DG 20:0_20:3

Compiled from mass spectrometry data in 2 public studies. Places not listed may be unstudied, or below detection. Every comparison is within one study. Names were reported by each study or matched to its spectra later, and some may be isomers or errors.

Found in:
- liver (Mus musculus)  1 study
- liver tumor (Mus musculus)  1 study

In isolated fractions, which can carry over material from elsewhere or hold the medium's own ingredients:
- SH-SY5Y cells, endolysosomes (Homo sapiens)  1 study